== petA – Ubiquinol-cytochrome c reductase iron-sulfur subunit in Pseudomonas putida ==

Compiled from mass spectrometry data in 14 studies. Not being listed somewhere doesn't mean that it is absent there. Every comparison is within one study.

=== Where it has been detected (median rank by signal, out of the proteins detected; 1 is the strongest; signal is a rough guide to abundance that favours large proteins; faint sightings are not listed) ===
- cultured cells	rank 430 of 2000 (14 studies, middle half 310 to 520)

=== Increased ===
- evolved strain LSM1 vs parental strain JE3692, both in glucose minimal medium, in cells of engineered Pseudomonas putida KT2440 strains: 2.5x (n=4)
- CRISPRi of PP_0812, PP_4189 vs control strain, in Pseudomonas putida KT2440 isoprenol-producing CRISPRi strains: 1.7x (n=3)
- CRISPRi of PP_0813, PP_0814, PP_1769 vs control strain, in Pseudomonas putida KT2440 isoprenol-producing CRISPRi strains: 1.9x (n=3)
- CRISPRi PP_0368+PP_0528+PP_0812 vs control strain, in Pseudomonas putida KT2440 CRISPRi strains engineered for isoprenol production: 1.6x (n=3)
- CRISPRi PP_0751+PP_4192 vs control strain, in Pseudomonas putida KT2440 CRISPRi strains engineered for isoprenol production: 1.5x (n=3)
- CRISPRi PP_0812+PP_0813 vs control strain, in Pseudomonas putida KT2440 CRISPRi strains engineered for isoprenol production: 1.6x (n=3)
- CRISPRi PP_0812+PP_0815+PP_4189 vs control strain, in Pseudomonas putida KT2440 CRISPRi strains engineered for isoprenol production: 1.6x (n=3)

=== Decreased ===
- isoprenol vs no isoprenol, in Pseudomonas putida KT2440 strain HGL0496 cultured in M9 glucose medium: 2.7x (n=3)
- isoprenol vs no isoprenol, in Pseudomonas putida KT2440 strain HGL0500 cultured in M9 glucose medium: 3.8x (n=3)
- isoprenol vs no isoprenol, in Pseudomonas putida KT2440 strain HGL0638 cultured in M9 glucose medium: 3.9x (n=3)
- isoprenol vs no isoprenol, in Pseudomonas putida KT2440 strain HGL0640 cultured in M9 glucose medium: 1.6x (n=3)
- CRISPRi of PP_0813, PP_0815, PP_1317 vs control strain, in Pseudomonas putida KT2440 isoprenol-producing CRISPRi strains: 2.9x (n=3)
- CRISPRi PP_0368+PP_0751+PP_4189 vs control strain, in Pseudomonas putida KT2440 CRISPRi strains engineered for isoprenol production: 1.6x (n=3)
- CRISPRi PP_0751+PP_1317 vs control strain, in Pseudomonas putida KT2440 CRISPRi strains engineered for isoprenol production: quantified only in control (n=3)